**Proteins co-purifying with HA-tagged atlastin-3 in dengue virus-infected human A549 cells**

Atlastin-3 is an ER membrane GTPase that joins ER tubules into a network, and dengue virus reshapes ER membranes to build its replication organelles. HA-tagged ATL3 was stably expressed in A549 cells that were then infected with dengue virus serotype 2 for 48 hours, and anti-HA pull-downs were compared with pull-downs from infected cells expressing the HA tag alone.

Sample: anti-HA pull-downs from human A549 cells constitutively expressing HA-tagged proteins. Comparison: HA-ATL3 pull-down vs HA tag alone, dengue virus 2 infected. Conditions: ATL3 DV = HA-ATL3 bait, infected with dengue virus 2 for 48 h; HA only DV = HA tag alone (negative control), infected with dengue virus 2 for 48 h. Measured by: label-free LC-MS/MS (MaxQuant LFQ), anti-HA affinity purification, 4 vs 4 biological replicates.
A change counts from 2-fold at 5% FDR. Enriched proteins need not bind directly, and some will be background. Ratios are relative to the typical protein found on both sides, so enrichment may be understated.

Of 724 proteins compared, 79 were enriched.

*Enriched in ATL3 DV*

| symbol | accession | name | fold change | same direction in |
| --- | --- | --- | --- | --- |
| ATL3 | Q6DD88 | Atlastin-3 | 600000x | 4/4 |
| PTGS2 | P35354 | Prostaglandin G/H synthase 2 | 270x | 4/4 |
| CANX | P27824 | Calnexin | 160x | 4/4 |
| AIFM1 | O95831 | Apoptosis-inducing factor 1, mitochondrial | 68x | 4/4 |
| ATL2 | Q8NHH9 | Atlastin-2 | 61x | 4/4 |
| SLC3A2 | P08195 | Amino acid transporter heavy chain SLC3A2 | 30x | 4/4 |
| SLC25A11 | Q02978 | Mitochondrial 2-oxoglutarate/malate carrier protein | 26x | 4/4 |
| PTRH2 | Q9Y3E5 | Peptidyl-tRNA hydrolase 2, mitochondrial | 23x | 4/4 |
| RPN1 | P04843 | Dolichyl-diphosphooligosaccharide--protein glycosyltransferase subunit 1 | 20x | 4/4 |
| TECR | Q9NZ01 | Very-long-chain enoyl-CoA reductase | 18x | 4/4 |
| NCEH1 | Q6PIU2 | Neutral cholesterol ester hydrolase 1 | 17x | 4/4 |
| CD44 | P16070 | CD44 antigen | 16x | 4/4 |
| TM9SF3 | Q9HD45 | Transmembrane 9 superfamily member 3 | 16x | 4/4 |
| S100A6 | P06703 | Protein S100-A6 | 16x | 4/4 |
| ERGIC1 | Q969X5 | Endoplasmic reticulum-Golgi intermediate compartment protein 1 | 15x | 4/4 |
| ACSL3 | O95573 | Fatty acid CoA ligase Acsl3 | 14x | 4/4 |
| PRKDC | P78527 | DNA-dependent protein kinase catalytic subunit | 14x | 4/4 |
| NDUFA4 | O00483 | Cytochrome c oxidase subunit NDUFA4 | 13x | 4/4 |
| SLC25A13 | Q9UJS0 | Electrogenic aspartate/glutamate antiporter SLC25A13, mitochondrial | 12x | 4/4 |
| SLC7A5 | Q01650 | Large neutral amino acids transporter small subunit 1 | 12x | 4/4 |
| SLC2A1 | P11166 | Solute carrier family 2, facilitated glucose transporter member 1 | 12x | 4/4 |
| SEC61B | P60468 | Protein transport protein Sec61 subunit beta | 12x | 4/4 |
| HM13 | Q8TCT9 | Signal peptide peptidase | 11x | 4/4 |
| GFPT1 | Q06210 | Glutamine--fructose-6-phosphate aminotransferase [isomerizing] 1 | 11x | 4/4 |
| RTN4 | Q9NQC3 | Reticulon-4 | 11x | 4/4 |
| SLC25A6 | P12236 | ADP/ATP translocase 3 | 9.9x | 4/4 |
| HACD3 | Q9P035 | Very-long-chain (3R)-3-hydroxyacyl-CoA dehydratase 3 | 9.8x | 4/4 |
| RAB10/RAB1A/RAB1B/… | P61026 | Ras-related protein Rab-10 | 8.7x | 4/4 |
| HSD17B12 | Q53GQ0 | Very-long-chain 3-oxoacyl-CoA reductase | 8.6x | 4/4 |
| GPX8 | Q8TED1 | Probable glutathione peroxidase 8 | 8.6x | 4/4 |
| ITGAV | P06756 | Integrin alpha-V | 8.5x | 2/2 |
| ARF4 | P18085 | ADP-ribosylation factor 4 | 8.2x | 4/4 |
| ATP2A2 | P16615 | Sarcoplasmic/endoplasmic reticulum calcium ATPase 2 | 7.7x | 4/4 |
| ABCC1 | P33527 | Multidrug resistance-associated protein 1 | 6.9x | 4/4 |
| IMMT | Q16891 | MICOS complex subunit MIC60 | 6.9x | 4/4 |
| SLC25A3 | Q00325 | Solute carrier family 25 member 3 | 6.1x | 4/4 |
| RUVBL2 | Q9Y230 | RuvB-like 2 | 5.6x | 4/4 |
| TMEM33 | P57088 | Transmembrane protein 33 | 5.6x | 4/4 |
| TIMM50 | Q3ZCQ8 | Mitochondrial import inner membrane translocase subunit TIM50 | 5.3x | 4/4 |
| ATP5MF | P56134 | ATP synthase F(0) complex subunit f, mitochondrial | 5.1x | 4/4 |
| ALDH3A1 | P30838 | Aldehyde dehydrogenase, dimeric NADP-preferring | 4.9x | 2/2 |
| GCN1 | Q92616 | Stalled ribosome sensor GCN1 | 4.3x | 4/4 |
| SSR4 | P51571 | Translocon-associated protein subunit delta | 4x | 4/4 |
| DDOST | P39656 | Dolichyl-diphosphooligosaccharide--protein glycosyltransferase 48 kDa subunit | 3.8x | 4/4 |
| HSPA1A/HSPA1B | P0DMV8 | Heat shock 70 kDa protein 1A | 3.6x | 4/4 |
| MARS1 | P56192 | Methionine--tRNA ligase, cytoplasmic | 3.5x | 4/4 |
| S100A4 | P26447 | Protein S100-A4 | 3.5x | 4/4 |
| DERL1 | Q9BUN8 | Derlin-1 | 3.4x | 4/4 |
| B2M | P61769 | Beta-2-microglobulin | 3.2x | 4/4 |
| UGDH | O60701 | UDP-glucose 6-dehydrogenase | 3x | 4/4 |
| SLC25A5 | P05141 | ADP/ATP translocase 2 | 3x | 4/4 |
| SQSTM1 | Q13501 | Sequestosome-1 | 3x | 4/4 |
| PSMC6 | P62333 | 26S proteasome regulatory subunit 10B | 2.9x | 4/4 |
| TUFM | P49411 | Elongation factor Tu, mitochondrial | 2.7x | 4/4 |
| ATP5F1A | P25705 | ATP synthase F(1) complex subunit alpha, mitochondrial | 2.5x | 4/4 |
| XPO1 | O14980 | Exportin-1 | 2.4x | 4/4 |
| SQOR | Q9Y6N5 | Sulfide:quinone oxidoreductase, mitochondrial | 2.4x | 4/4 |
| TUBA1B | P68363 | Tubulin alpha-1B chain | 2.4x | 4/4 |
| KPNB1 | Q14974 | Importin subunit beta-1 | 2.4x | 4/4 |
| TFRC | P02786 | Transferrin receptor protein 1 | 2.2x | 4/4 |
| RUVBL1 | Q9Y265 | RuvB-like 1 | 2.2x | 4/4 |
| RPL9 | P32969 | Large ribosomal subunit protein uL6 | 2.2x | 4/4 |
| HSPA9 | P38646 | Stress-70 protein, mitochondrial | 2.1x | 4/4 |
| AIMP2 | Q13155 | Aminoacyl tRNA synthase complex-interacting multifunctional protein 2 | 2x | 4/4 |

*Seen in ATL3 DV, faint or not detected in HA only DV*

| symbol | protein id | protein | replicates detected |
| --- | --- | --- | --- |
| IL1RAP | Q9NPH3 | Interleukin-1 receptor accessory protein | 4/4 |
| AUP1 | Q9Y679 | Lipid droplet-regulating VLDL assembly factor AUP1 | 4/4 |
| GPD2 | P43304 | Glycerol-3-phosphate dehydrogenase, mitochondrial | 4/4 |
| VDAC3 | Q9Y277 | Non-selective voltage-gated ion channel VDAC3 | 4/4 |
| ALDH3A2 | P51648 | Aldehyde dehydrogenase family 3 member A2 | 4/4 |
| MBOAT7 | Q96N66 | Membrane-bound acylglycerophosphatidylinositol O-acyltransferase MBOAT7 | 4/4 |
| POLR2C | P19387 | DNA-directed RNA polymerase II subunit RPB3 | 4/4 |
| SCAMP3 | O14828 | Secretory carrier-associated membrane protein 3 | 4/4 |
| SLC16A1 | P53985 | Monocarboxylate transporter 1 | 4/4 |
| PSMC3 | P17980 | 26S proteasome regulatory subunit 6A | 4/4 |
| FAR1 | Q8WVX9 | Fatty acyl-CoA reductase 1 | 4/4 |
| PGRMC2 | O15173 | Membrane-associated progesterone receptor component 2 | 4/4 |
| TUBB6 | Q9BUF5 | Tubulin beta-6 chain | 4/4 |
| CKAP4 | Q07065 | Cytoskeleton-associated protein 4 | 4/4 |
| DDX6 | P26196 | Probable ATP-dependent RNA helicase DDX6 | 4/4 |

Many of the enriched proteins are ER membrane residents, including calnexin, ATL2, reticulon-4, SEC61B, signal peptide peptidase (HM13) and enzymes of very-long-chain fatty-acid synthesis (TECR, HACD3, HSD17B12). Prostaglandin G/H synthase 2 (PTGS2), an ER-associated enzyme, is strongly enriched. Inner mitochondrial membrane carriers also co-purify, possibly reflecting ER-mitochondria contacts or co-solubilised membranes.